**TG 18:2_35:3**

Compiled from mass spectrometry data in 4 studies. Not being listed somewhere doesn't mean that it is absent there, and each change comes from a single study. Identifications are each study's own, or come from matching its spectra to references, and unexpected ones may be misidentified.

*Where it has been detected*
* blood plasma (Homo sapiens); 1 study
* feces (Homo sapiens); 1 study
* blood plasma (Mus musculus); 1 study
* liver (Rattus norvegicus); 1 study

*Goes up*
* long-chain triglyceride ketogenic diet vs control diet — plasma of mice bearing A375 human melanoma xenografts — 2.2x (n=11)
* LCT-MCT ketogenic diet vs control diet — plasma of mice bearing A375 human melanoma xenografts — 2x (n=10)
* long-chain triglyceride ketogenic diet vs control diet — plasma of mice bearing WM3000 human melanoma xenografts — 3.4x (n=12)
* LCT-MCT ketogenic diet vs control diet — plasma of mice bearing WM3000 human melanoma xenografts — 3.7x (n=12)
* long-chain triglyceride ketogenic diet vs control diet — plasma of mice bearing WM47 human melanoma xenografts — 1.5x (n=7)